**trim28.S Uncharacterized protein in Xenopus laevis**

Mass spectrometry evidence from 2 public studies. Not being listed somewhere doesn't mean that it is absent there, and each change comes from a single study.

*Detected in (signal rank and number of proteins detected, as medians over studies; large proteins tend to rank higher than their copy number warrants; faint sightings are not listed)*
• oocytes: #2900 of 5100 (1 study)

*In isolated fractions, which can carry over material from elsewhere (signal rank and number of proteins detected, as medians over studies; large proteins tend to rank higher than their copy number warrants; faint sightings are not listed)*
• egg extract, chromatin: #250 of 1200 (1 study)

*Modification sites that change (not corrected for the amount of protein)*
• S464 phosphorylation (A0A974CCP9): progesterone-matured Xenopus laevis oocytes injected with HA-TRIM21 mRNA | Gwl depletion vs control antibody, at germinal vesicle breakdown | 3.2x lower (n=5)
• S464 phosphorylation (A0A974CCP9): progesterone-matured Xenopus laevis oocytes injected with HA-TRIM21 mRNA | Gwl depletion vs control antibody, 4 h after germinal vesicle breakdown | 5.6x lower (n=5)
• S465 phosphorylation (A0A974CCP9): progesterone-matured Xenopus laevis oocytes injected with HA-TRIM21 mRNA | Gwl depletion vs control antibody, at germinal vesicle breakdown | 3x lower (n=5)
• S465 phosphorylation (A0A974CCP9): progesterone-matured Xenopus laevis oocytes injected with HA-TRIM21 mRNA | Gwl depletion vs control antibody, 4 h after germinal vesicle breakdown | 3.7x lower (n=5)